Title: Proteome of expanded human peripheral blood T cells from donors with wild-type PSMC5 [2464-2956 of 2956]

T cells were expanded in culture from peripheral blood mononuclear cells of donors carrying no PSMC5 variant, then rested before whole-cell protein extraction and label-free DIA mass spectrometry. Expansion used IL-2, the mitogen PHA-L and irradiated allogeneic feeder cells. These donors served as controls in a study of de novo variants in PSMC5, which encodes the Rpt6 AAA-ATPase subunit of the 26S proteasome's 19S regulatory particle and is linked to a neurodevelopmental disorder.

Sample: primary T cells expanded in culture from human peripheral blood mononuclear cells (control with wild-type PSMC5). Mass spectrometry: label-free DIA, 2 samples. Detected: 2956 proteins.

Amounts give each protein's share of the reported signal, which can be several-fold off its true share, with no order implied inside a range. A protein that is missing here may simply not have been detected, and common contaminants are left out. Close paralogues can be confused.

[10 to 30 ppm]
* AACS (Acetoacetyl-CoA synthetase)
* AARSD1 (Alanyl-tRNA editing protein Aarsd1)
* ABR (Active breakpoint cluster region-related protein)
* ABRAXAS2 (BRISC complex subunit Abraxas 2)
* ACP2 (Lysosomal acid phosphatase)
* ACSF3 (Malonate--CoA ligase ACSF3, mitochondrial)
* ACSL1 (Long-chain-fatty-acid--CoA ligase 1)
* ADAM10 (Disintegrin and metalloproteinase domain-containing protein 10)
* ADNP (Activity-dependent neuroprotector homeobox protein)
* ADPGK (ADP-dependent glucokinase)
* AFG2A (ATPase family gene 2 protein homolog A)
* AFG3L2 (Mitochondrial inner membrane m-AAA protease component AFG3L2)
* AGAP2 (Arf-GAP with GTPase, ANK repeat and PH domain-containing protein 2)
* AGFG2 (Arf-GAP domain and FG repeat-containing protein 2)
* AKAP8 (A-kinase anchor protein 8)
* AKNA (Microtubule organization protein AKNA)
* AKT1 (RAC-alpha serine/threonine-protein kinase)
* ANAPC1 (Anaphase-promoting complex subunit 1)
* ANAPC7 (Anaphase-promoting complex subunit 7)
* ANKHD1 (Ankyrin repeat and KH domain-containing protein 1)
* ANKRD10 (Ankyrin repeat domain-containing protein 10)
* ANKRD28 (Serine/threonine-protein phosphatase 6 regulatory ankyrin repeat subunit A)
* AP2A2 (AP-2 complex subunit alpha-2)
* AP3M1 (AP-3 complex subunit mu-1)
* ARFGEF1 (Brefeldin A-inhibited guanine nucleotide-exchange protein 1)
* ARHGAP9 (Rho GTPase-activating protein 9)
* ARHGEF18 (Rho guanine nucleotide exchange factor 18)
* ARHGEF7 (Rho guanine nucleotide exchange factor 7)
* ARK2N (Protein ARK2N)
* ARMC8 (Armadillo repeat-containing protein 8)
* ASCC3 (Activating signal cointegrator 1 complex subunit 3)
* ATAD2 (ATPase family AAA domain-containing protein 2)
* ATAD3B (ATPase family AAA domain-containing protein 3B)
* ATF7IP (Activating transcription factor 7-interacting protein 1)
* ATPAF2 (ATP synthase mitochondrial F1 complex assembly factor 2)
* ATRX (Transcriptional regulator ATRX)
* BAG4 (BAG family molecular chaperone regulator 4)
* BCS1L (Mitochondrial chaperone BCS1)
* BDH2 (Dehydrogenase/reductase SDR family member 6)
* BECN1 (Beclin-1)
* BICD2 (Protein bicaudal D homolog 2)
* BRK1 (Protein BRICK1)
* BRMS1 (Breast cancer metastasis-suppressor 1)
* BSDC1 (BSD domain-containing protein 1)
* C17orf75 (Protein Njmu-R1)
* CAMK2D (Calcium/calmodulin-dependent protein kinase type II subunit delta)
* CARD8 (Caspase recruitment domain-containing protein 8)
* CASP10 (Caspase-10)
* CASP6 (Caspase-6)
* CC2D1B (Coiled-coil and C2 domain-containing protein 1B)
* CCDC43 (Coiled-coil domain-containing protein 43)
* CCNDBP1 (Cyclin-D1-binding protein 1)
* CD2 (T-cell surface antigen CD2)
* CD300A (CMRF35-like molecule 8)
* CDC16 (Cell division cycle protein 16 homolog)
* CDC23 (Cell division cycle protein 23 homolog)
* CDC40 (Pre-mRNA-processing factor 17)
* CDC45 (Cell division control protein 45 homolog)
* CDC5L (Cell division cycle 5-like protein)
* CEP250 (Centrosome-associated protein CEP250)
* CEP43 (Centrosomal protein 43)
* CEP97 (Centrosomal protein of 97 kDa)
* CHID1 (Chitinase domain-containing protein 1)
* CHLSN (Protein cholesin)
* CHM (Rab proteins geranylgeranyltransferase component A 1)
* CKAP4 (Cytoskeleton-associated protein 4)
* CKAP5 (Cytoskeleton-associated protein 5)
* CLIC4 (Chloride intracellular channel protein 4)
* CMTR1 (Cap-specific mRNA (nucleoside-2'-O-)-methyltransferase 1)
* CNBP (CCHC-type zinc finger nucleic acid binding protein)
* COG4 (Conserved oligomeric Golgi complex subunit 4)
* COIL (Coilin)
* COMMD2 (COMM domain-containing protein 2)
* COMMD3 (COMM domain-containing protein 3)
* COMMD9 (COMM domain-containing protein 9)
* COPS7A (COP9 signalosome complex subunit 7a)
* CORO1B (Coronin-1B)
* CPT2 (Carnitine O-palmitoyltransferase 2, mitochondrial)
* CRK (Adapter molecule crk)
* CTR9 (RNA polymerase-associated protein CTR9 homolog)
* CUL3 (Cullin-3)
* CUL4B (Cullin-4B)
* CUSTOS (Protein CUSTOS)
* CXorf38 (Uncharacterized protein CXorf38)
* DAP3 (Small ribosomal subunit protein mS29)
* DBN1 (Drebrin)
* DCAF1 (DDB1- and CUL4-associated factor 1)
* DDRGK1 (DDRGK domain-containing protein 1)
* DDX41 (Probable ATP-dependent RNA helicase DDX41)
* DENND4C (DENN domain-containing protein 4C)
* DHFR (Dihydrofolate reductase)
* DLGAP4 (Disks large-associated protein 4)
* DNAJC5 (DnaJ homolog subfamily C member 5)
* DOK1 (Docking protein 1)
* DPYD (Dihydropyrimidine dehydrogenase [NADP(+)])
* DRG1 (Developmentally-regulated GTP-binding protein 1)
* DTNBP1 (Dysbindin)
* DTX3L (E3 ubiquitin-protein ligase DTX3L)
* EBNA1BP2 (Probable rRNA-processing protein EBP2)
* ECI2 (Enoyl-CoA delta isomerase 2)
* EHMT1 (Histone-lysine N-methyltransferase EHMT1)
* EIF2B4 (Translation initiation factor eIF2B subunit delta)
* EIF4E3 (Eukaryotic translation initiation factor 4E type 3)
* ELP1 (Elongator complex protein 1)
* EMB (Embigin)
* EMC1 (ER membrane protein complex subunit 1)
* ETNK1 (Ethanolamine kinase 1)
* EXOC1 (Exocyst complex component 1)
* EXOC4 (Exocyst complex component 4)
* EXOC5 (Exocyst complex component 5)
* EXOC8 (Exocyst complex component 8)
* FAM91A1 (Protein FAM91A1)
* FCHO1 (F-BAR domain only protein 1)
* FKBP11 (Peptidyl-prolyl cis-trans isomerase FKBP11)
* FLYWCH2 (FLYWCH family member 2)
* FMR1 (Fragile X messenger ribonucleoprotein 1)
* FNBP4 (Formin-binding protein 4)
* FRYL (Protein furry homolog-like)
* FTSJ3 (pre-rRNA 2'-O-ribose RNA methyltransferase FTSJ3)
* FXR2 (RNA-binding protein FXR2)
* FYCO1 (FYVE and coiled-coil domain-containing protein 1)
* GBF1 (Golgi-specific brefeldin A-resistance guanine nucleotide exchange factor 1)
* GCC2 (GRIP and coiled-coil domain-containing protein 2)
* GEMIN4 (Gem-associated protein 4)
* GFER (FAD-linked sulfhydryl oxidase ALR)
* GIMAP1 (GTPase IMAP family member 1)
* GIMAP6 (GTPase IMAP family member 6)
* GINS4 (DNA replication complex GINS protein SLD5)
* GM2A (Ganglioside GM2 activator)
* GNL3 (Guanine nucleotide-binding protein-like 3)
* GOLGA2 (Golgin subfamily A member 2)
* GPALPP1 (GPALPP motifs-containing protein 1)
* GPATCH8 (G patch domain-containing protein 8)
* GPHN (Gephyrin)
* GPRIN3 (G protein-regulated inducer of neurite outgrowth 3)
* GSK3B (Glycogen synthase kinase-3 beta)
* GTF2F1 (General transcription factor IIF subunit 1)
* GTF3C5 (General transcription factor 3C polypeptide 5)
* GTPBP1 (GTP-binding protein 1)
* GUSB (Beta-glucuronidase)
* H6PD (GDH/6PGL endoplasmic bifunctional protein)
* HAUS6 (HAUS augmin-like complex subunit 6)
* HAX1 (HCLS1-associated protein X-1)
* HBS1L (HBS1-like protein)
* HDAC3 (Histone deacetylase 3)
* HDDC2 (5'-deoxynucleotidase HDDC2)
* HEATR3 (HEAT repeat-containing protein 3)
* HECTD3 (E3 ubiquitin-protein ligase HECTD3)
* HERC4 (Probable E3 ubiquitin-protein ligase HERC4)
* HMCES (Abasic site processing protein HMCES)
* HSD17B12 (Very-long-chain 3-oxoacyl-CoA reductase)
* HSPA14 (Heat shock 70 kDa protein 14)
* HVCN1 (Voltage-gated hydrogen channel 1)
* ICAM1 (Intercellular adhesion molecule 1)
* IK (Protein Red)
* INPP4A (Inositol polyphosphate-4-phosphatase type I A)
* INTS11 (Integrator complex subunit 11)
* IPO8 (Importin-8)
* IRAK4 (Interleukin-1 receptor-associated kinase 4)
* IRF2BP1 (Interferon regulatory factor 2-binding protein 1)
* IRF2BP2 (Interferon regulatory factor 2-binding protein 2)
* JAKMIP1 (Janus kinase and microtubule-interacting protein 1)
* KDM2A (Lysine-specific demethylase 2A)
* KIFC1 (Kinesin-like protein KIFC1)
* KRI1 (Protein KRI1 homolog)
* KTI12 (Protein KTI12 homolog)
* KTN1 (Kinectin)
* LACTB (Serine beta-lactamase-like protein LACTB, mitochondrial)
* LARP4B (La-related protein 4B)
* LARS2 (Leucine--tRNA ligase, mitochondrial)
* LIMD1 (LIM domain-containing protein 1)
* LIMS1 (LIM and senescent cell antigen-like-containing domain protein 1)
* LRCH3 (DISP complex protein LRCH3)
* LRRFIP2 (Leucine-rich repeat flightless-interacting protein 2)
* LSM14A (Protein LSM14 homolog A)
* LSS (Lanosterol synthase)
* MAN2B2 (Epididymis-specific alpha-mannosidase)
* MAP4K1 (Mitogen-activated protein kinase kinase kinase kinase 1)
* MAPKAPK3 (MAP kinase-activated protein kinase 3)
* MAVS (Mitochondrial antiviral-signaling protein)
* MBD3 (Methyl-CpG-binding domain protein 3)
* MCRIP1 (Mapk-regulated corepressor-interacting protein 1)
* MECR (Enoyl-[acyl-carrier-protein] reductase, mitochondrial)
* MED20 (Mediator of RNA polymerase II transcription subunit 20)
* MICAL1 ([F-actin]-monooxygenase MICAL1)
* MKI67 (Proliferation marker protein Ki-67)
* MOGS (Mannosyl-oligosaccharide glucosidase)
* MRPL24 (Large ribosomal subunit protein uL24m)
* MRPL3 (Large ribosomal subunit protein uL3m)
* MRPL37 (Large ribosomal subunit protein mL37)
* MRPL38 (Large ribosomal subunit protein mL38)
* MRPL39 (Large ribosomal subunit protein mL39)
* MRPL4 (Large ribosomal subunit protein uL4m)
* MRPL44 (Large ribosomal subunit protein mL44)
* MRPS10 (Small ribosomal subunit protein uS10m)
* MRPS22 (Small ribosomal subunit protein mS22)
* MTR (Methionine synthase)
* NADSYN1 (Glutamine-dependent NAD(+) synthetase)
* NCALD (Neurocalcin-delta)
* NCLN (BOS complex subunit NCLN)
* NEDD9 (Enhancer of filamentation 1)
* NEK7 (Serine/threonine-protein kinase Nek7)
* NHLRC2 (NHL repeat-containing protein 2)
* NLE1 (Notchless protein homolog 1)
* NME7 (Nucleoside diphosphate kinase homolog 7)
* NMI (N-myc-interactor)
* NOC2L (Nucleolar complex protein 2 homolog)
* NOL11 (Nucleolar protein 11)
* NOTCH1 (Neurogenic locus notch homolog protein 1)
* NR2C2 (Nuclear receptor subfamily 2 group C member 2)
* NT5C (5'(3')-deoxyribonucleotidase, cytosolic type)
* NUDT19 (Acyl-coenzyme A diphosphatase NUDT19)
* NUDT2 (Bis(5'-nucleosyl)-tetraphosphatase [asymmetrical])
* NUFIP2 (FMR1-interacting protein NUFIP2)
* NUP153 (Nuclear pore complex protein Nup153)
* OARD1 (ADP-ribose glycohydrolase OARD1)
* OAS3 (2'-5'-oligoadenylate synthase 3)
* OGT (UDP-N-acetylglucosamine--peptide N-acetylglucosaminyltransferase 110 kDa subunit)
* OTULIN (Ubiquitin thioesterase otulin)
* OXSM (3-oxoacyl-[acyl-carrier-protein] synthase, mitochondrial)
* P2RX4 (P2X purinoceptor 4)
* PACS1 (Phosphofurin acidic cluster sorting protein 1)
* PARP10 (Protein mono-ADP-ribosyltransferase PARP10)
* PARP14 (Protein mono-ADP-ribosyltransferase PARP14)
* PARP9 (Protein mono-ADP-ribosyltransferase PARP9)
* PCID2 (PCI domain-containing protein 2)
* PCIF1 (mRNA (2'-O-methyladenosine-N(6)-)-methyltransferase)
* PDXP (Chronophin)
* PECAM1 (Platelet endothelial cell adhesion molecule)
* PGP (Glycerol-3-phosphate phosphatase)
* PIGS (GPI-anchor transamidase component PIGS)
* PIK3R4 (Phosphoinositide 3-kinase regulatory subunit 4)
* PIR (Pirin)
* PITRM1 (Presequence protease, mitochondrial)
* PLIN2 (Perilipin-2)
* POGLUT3 (Protein O-glucosyltransferase 3)
* POLA2 (DNA polymerase alpha subunit B)
* POLR2M (DNA-directed RNA polymerase II subunit GRINL1A, isoforms 4/5)
* POR (NADPH--cytochrome P450 reductase)
* PPCS (Phosphopantothenate--cysteine ligase)
* PPIE (Peptidyl-prolyl cis-trans isomerase E)
* PPIL2 (RING-type E3 ubiquitin-protein ligase PPIL2)
* PPP1R21 (Protein phosphatase 1 regulatory subunit 21)
* PPP2R5A (Serine/threonine-protein phosphatase 2A 56 kDa regulatory subunit alpha isoform)
* PPP4R3A (Serine/threonine-protein phosphatase 4 regulatory subunit 3A)
* PPWD1 (Peptidylprolyl isomerase domain and WD repeat-containing protein 1)
* PREX1 (Phosphatidylinositol 3,4,5-trisphosphate-dependent Rac exchanger 1 protein)
* PRKAG1 (5'-AMP-activated protein kinase subunit gamma-1)
* PRKCD (Protein kinase C delta type)
* PRKCQ (Protein kinase C theta type)
* PRKRA (Interferon-inducible double-stranded RNA-dependent protein kinase activator A)
* PRPF39 (Pre-mRNA-processing factor 39)
* PRPSAP2 (Phosphoribosyl pyrophosphate synthase-associated protein 2)
* PRRC2C (Protein PRRC2C)
* PSMG3 (Proteasome assembly chaperone 3)
* PTER (N-acetyltaurine hydrolase)
* PTPN2 (Tyrosine-protein phosphatase non-receptor type 2)
* PWP2 (Periodic tryptophan protein 2 homolog)
* PYCR3 (Pyrroline-5-carboxylate reductase 3)
* QKI (KH domain-containing RNA-binding protein QKI)
* QRICH1 (Transcriptional regulator QRICH1)
* RAB1A (Ras-related protein Rab-1A)
* RABEP2 (Rab GTPase-binding effector protein 2)
* RABL6 (Rab-like protein 6)
* RBCK1 (RanBP-type and C3HC4-type zinc finger-containing protein 1)
* RFC1 (Replication factor C subunit 1)
* RING1 (E3 ubiquitin-protein ligase RING1)
* RMDN3 (Regulator of microtubule dynamics protein 3)
* RNF114 (E3 ubiquitin-protein ligase RNF114)
* RNF40 (E3 ubiquitin-protein ligase BRE1B)
* ROCK1 (Rho-associated protein kinase 1)
* RPAP3 (RNA polymerase II-associated protein 3)
* RRM2B (Ribonucleoside-diphosphate reductase subunit M2 B)
* RRP8 (Ribosomal RNA-processing protein 8)
* RSF1 (Remodeling and spacing factor 1)
* RSL1D1 (Ribosomal L1 domain-containing protein 1)
* RTF2 (Replication termination factor 2)
* SCLY (Selenocysteine lyase)
* SCRN2 (Secernin-2)
* SCYL1 (N-terminal kinase-like protein)
* SEC24B (Protein transport protein Sec24B)
* SELENOO (Protein adenylyltransferase SelO, mitochondrial)
* SGSH (N-sulphoglucosamine sulphohydrolase)
* SH2D3C (SH2 domain-containing protein 3C)
* SIGIRR (Single Ig IL-1-related receptor)
* SIN3A (Paired amphipathic helix protein Sin3a)
* SLC1A4 (Neutral amino acid transporter A)
* SLC35F6 (Solute carrier family 35 member F6)
* SLC4A7 (Sodium bicarbonate cotransporter 3)
* SMN1 (Survival motor neuron protein)
* SNX15 (Sorting nexin-15)
* SNX27 (Sorting nexin-27)
* SPAG7 (Sperm-associated antigen 7)
* SPOUT1 (28S rRNA (uridine-N(3))-methyltransferase)
* SPPL2A (Signal peptide peptidase-like 2A)
* SPTLC1 (Serine palmitoyltransferase 1)
* SPTLC2 (Serine palmitoyltransferase 2)
* STAT5A (Signal transducer and activator of transcription 5A)
* STRN3 (Striatin-3)
* STRN4 (Striatin-4)
* SUDS3 (Sin3 histone deacetylase corepressor complex component SDS3)
* SYMPK (Symplekin)
* SYNE1 (Nesprin-1)
* SYNRG (Synergin gamma)
* TARS2 (Threonine--tRNA ligase, mitochondrial)
* TBC1D22A (TBC1 domain family member 22A)
* TBCC (Tubulin-specific chaperone C)
* TDP2 (Tyrosyl-DNA phosphodiesterase 2)
* TFCP2 (Alpha-globin transcription factor CP2)
* TGFB1 (Transforming growth factor beta-1 proprotein)
* TIA1 (Cytotoxic granule associated RNA binding protein TIA1)
* TMEM30A (Cell cycle control protein 50A)
* TMEM43 (Transmembrane protein 43)
* TMF1 (TATA element modulatory factor)
* TMX1 (Thioredoxin-related transmembrane protein 1)
* TNFRSF8 (Tumor necrosis factor receptor superfamily member 8)
* TOMM70 (Mitochondrial import receptor subunit TOM70)
* TOP1 (DNA topoisomerase 1)
* TOP2B (DNA topoisomerase 2-beta)
* TP53BP1 (TP53-binding protein 1)
* TRIAP1 (TP53-regulated inhibitor of apoptosis 1)
* TRIM33 (E3 ubiquitin-protein ligase TRIM33)
* TRIP10 (Cdc42-interacting protein 4)
* TSG101 (Tumor susceptibility gene 101 protein)
* TTC39C (Tetratricopeptide repeat protein 39C)
* TTC9C (Tetratricopeptide repeat protein 9C)
* TXNIP (Thioredoxin-interacting protein)
* UBE2F (NEDD8-conjugating enzyme UBE2F)
* UBFD1 (Ubiquitin domain-containing protein UBFD1)
* UBR4 (E3 ubiquitin-protein ligase UBR4)
* UCHL1 (Ubiquitin carboxyl-terminal hydrolase isozyme L1)
* UHRF1 (E3 ubiquitin-protein ligase UHRF1)
* VAC14 (Protein VAC14 homolog)
* VCPIP1 (Deubiquitinating protein VCPIP1)
* VIRMA (Protein virilizer homolog)
* VPS26C (Vacuolar protein sorting-associated protein 26C)
* VPS33B (Vacuolar protein sorting-associated protein 33B)
* VPS39 (Vam6/Vps39-like protein)
* WAC (WW domain-containing adapter protein with coiled-coil)
* WBP11 (WW domain-binding protein 11)
* WDR55 (WD repeat-containing protein 55)
* WDR91 (WD repeat-containing protein 91)
* XPO4 (Exportin-4)
* YKT6 (Synaptobrevin homolog YKT6)
* ZWILCH (Protein zwilch homolog)

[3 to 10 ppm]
* ACACA (Acetyl-CoA carboxylase 1)
* ACTR5 (Actin-related protein 5)
* AFTPH (Aftiphilin)
* AKAP9 (A-kinase anchor protein 9)
* AMDHD2 (N-acetylglucosamine-6-phosphate deacetylase)
* ANXA3 (Annexin A3)
* APAF1 (Apoptotic protease-activating factor 1)
* APCS (Serum amyloid P-component)
* APOBEC3F (DNA dC->dU-editing enzyme APOBEC-3F)
* APOL3 (Apolipoprotein L3)
* ARAP1 (Arf-GAP with Rho-GAP domain, ANK repeat and PH domain-containing protein 1)
* ASCC1 (Activating signal cointegrator 1 complex subunit 1)
* ASPSCR1 (Tether containing UBX domain for GLUT4)
* BAG5 (BAG family molecular chaperone regulator 5)
* BOD1L1 (Biorientation of chromosomes in cell division protein 1-like 1)
* BPGM (Bisphosphoglycerate mutase)
* BRD8 (Bromodomain-containing protein 8)
* BYSL (Bystin)
* CC2D1A (Coiled-coil and C2 domain-containing protein 1A)
* CCDC51 (Mitochondrial potassium channel)
* CCNT1 (Cyclin-T1)
* CENPB (Major centromere autoantigen B)
* CHAF1B (Chromatin assembly factor 1 subunit B)
* CHD4 (Chromodomain-helicase-DNA-binding protein 4)
* CHMP7 (Charged multivesicular body protein 7)
* CLPB (Mitochondrial disaggregase)
* CLPX (ATP-dependent clpX-like chaperone, mitochondrial)
* CNOT11 (CCR4-NOT transcription complex subunit 11)
* CNTRL (Centriolin)
* COG1 (Conserved oligomeric Golgi complex subunit 1)
* COG7 (Conserved oligomeric Golgi complex subunit 7)
* COMMD4 (COMM domain-containing protein 4)
* COX6C (Cytochrome c oxidase subunit 6C)
* CRYZL1 (Quinone oxidoreductase-like protein 1)
* CSNK1A1 (Casein kinase I isoform alpha)
* CUTC (Copper homeostasis protein cutC homolog)
* CWC15 (Spliceosome-associated protein CWC15 homolog)
* CYBC1 (Cytochrome b-245 chaperone 1)
* DCTN4 (Dynactin subunit 4)
* DDX20 (Probable ATP-dependent RNA helicase DDX20)
* DHPS (Deoxyhypusine synthase)
* DHRS1 (Dehydrogenase/reductase SDR family member 1)
* DIS3 (Exosome complex exonuclease RRP44)
* DNAAF10 (Dynein axonemal assembly factor 10)
* DNTTIP2 (Deoxynucleotidyltransferase terminal-interacting protein 2)
* DYNLT3 (Dynein light chain Tctex-type 3)
* EFL1 (Elongation factor-like GTPase 1)
* EHBP1L1 (EH domain-binding protein 1-like protein 1)
* EPB41L2 (Band 4.1-like protein 2)
* EXOC2 (Exocyst complex component 2)
* EXOC7 (Exocyst complex component 7)
* EYA3 (Protein phosphatase EYA3)
* FOXJ3 (Forkhead box protein J3)
* GEMIN5 (Gem-associated protein 5)
* GLE1 (mRNA export factor GLE1)
* GPKOW (G-patch domain and KOW motifs-containing protein)
* GSK3A (Glycogen synthase kinase-3 alpha)
* GSTM3 (Glutathione S-transferase Mu 3)
* GZMH (Granzyme H)
* HARS2 (Histidine--tRNA ligase, mitochondrial)
* HK2 (Hexokinase-2)
* HLA-DRB1 (HLA class II histocompatibility antigen, DRB1 beta chain)
* INTS4 (Integrator complex subunit 4)
* ISCA2 (Iron-sulfur cluster assembly 2 homolog, mitochondrial)
* ITCH (E3 ubiquitin-protein ligase Itchy homolog)
* ITSN2 (Intersectin-2)
* KIF15 (Kinesin-like protein KIF15)
* KIF2C (Kinesin-like protein KIF2C)
* KLC2 (Kinesin light chain 2)
* LARP7 (La-related protein 7)
* LRSAM1 (E3 ubiquitin-protein ligase LRSAM1)
* MCCC1 (Methylcrotonoyl-CoA carboxylase subunit alpha, mitochondrial)
* MIA3 (Transport and Golgi organization protein 1 homolog)
* MMUT (Methylmalonyl-CoA mutase, mitochondrial)
* MORC3 (MORC family CW-type zinc finger protein 3)
* MPRIP (Myosin phosphatase Rho-interacting protein)
* MTMR6 (Phosphatidylinositol-3,5-bisphosphate 3-phosphatase MTMR6)
* N4BP1 (NEDD4-binding protein 1)
* NCAPH2 (Condensin-2 complex subunit H2)
* NEU1 (Sialidase-1)
* NR3C1 (Glucocorticoid receptor)
* NUP188 (Nucleoporin NUP188)
* P3H1 (Prolyl 3-hydroxylase 1)
* PCM1 (Pericentriolar material 1 protein)
* PDP1 ([Pyruvate dehydrogenase [acetyl-transferring]]-phosphatase 1, mitochondrial)
* PHAX (Phosphorylated adapter RNA export protein)
* PIGK (GPI-anchor transamidase)
* PLEK (Pleckstrin)
* PLS1 (Plastin-1)
* PMF1 (Polyamine-modulated factor 1)
* PON1 (Serum paraoxonase/arylesterase 1)
* PPIL4 (Peptidyl-prolyl cis-trans isomerase-like 4)
* PPOX (Protoporphyrinogen oxidase)
* PRRC2A (Protein PRRC2A)
* PSMB5 (Proteasome subunit beta type-5)
* PTPN23 (Tyrosine-protein phosphatase non-receptor type 23)
* PYM1 (Partner of Y14 and mago)
* RAB3GAP1 (Rab3 GTPase-activating protein catalytic subunit)
* RABEP1 (Rab GTPase-binding effector protein 1)
* RBM26 (RNA-binding protein 26)
* RBM27 (RNA-binding protein 27)
* RBPMS (RNA-binding protein with multiple splicing)
* RIGI (Antiviral innate immune response receptor RIG-I)
* RMND5A (E3 ubiquitin-protein transferase RMND5A)
* RNF214 (RING finger protein 214)
* RRP9 (U3 small nucleolar RNA-interacting protein 2)
* RSBN1 (Lysine-specific demethylase 9)
* SCAF4 (SR-related and CTD-associated factor 4)
* SETD1A (Histone-lysine N-methyltransferase SETD1A)
* SHOC2 (Leucine-rich repeat protein SHOC-2)
* SIRT5 (NAD-dependent protein deacylase sirtuin-5, mitochondrial)
* SKAP2 (Src kinase-associated phosphoprotein 2)
* SLC4A2 (Anion exchange protein 2)
* SMARCA2 (SWI/SNF-related matrix-associated actin-dependent regulator of chromatin subfamily A member 2)
* SMARCD1 (SWI/SNF-related matrix-associated actin-dependent regulator of chromatin subfamily D member 1)
* SRPRB (Signal recognition particle receptor subunit beta)
* STAG1 (Cohesin subunit SA-1)
* SYNE2 (Nesprin-2)
* SYTL1 (Synaptotagmin-like protein 1)
* TBX21 (T-box transcription factor TBX21)
* TERF2 (Telomeric repeat-binding factor 2)
* THAP11 (THAP domain-containing protein 11)
* THOC2 (THO complex subunit 2)
* TMED3 (Transmembrane emp24 domain-containing protein 3)
* TOE1 (Target of EGR1 protein 1)
* TOP2A (DNA topoisomerase 2-alpha)
* TRIP11 (Thyroid receptor-interacting protein 11)
* TRMT10C (tRNA methyltransferase 10 homolog C)
* TRMT1L (tRNA (guanine(27)-N(2))-dimethyltransferase)
* TTC19 (Tetratricopeptide repeat protein 19, mitochondrial)
* TUBGCP3 (Gamma-tubulin complex component 3)
* UBE2Q1 (Ubiquitin-conjugating enzyme E2 Q1)
* UBE2S (Ubiquitin-conjugating enzyme E2 S)
* UBR1 (E3 ubiquitin-protein ligase UBR1)
* USP11 (Ubiquitin carboxyl-terminal hydrolase 11)
* USP24 (Ubiquitin carboxyl-terminal hydrolase 24)
* USP25 (Ubiquitin carboxyl-terminal hydrolase 25)
* VAMP7 (Vesicle-associated membrane protein 7)
* VPS13C (Intermembrane lipid transfer protein VPS13C)
* VPS35L (VPS35 endosomal protein-sorting factor-like)
* VPS41 (Vacuolar protein sorting-associated protein 41 homolog)
* WDR45 (WD repeat domain phosphoinositide-interacting protein 4)
* WDR75 (WD repeat-containing protein 75)
* WDR81 (WD repeat-containing protein 81)
* WNK1 (Serine/threonine-protein kinase WNK1)
* XAB2 (Pre-mRNA-splicing factor SYF1)
* ZC3HAV1L (Zinc finger CCCH-type antiviral protein 1-like)
* ZNRD2 (Protein ZNRD2)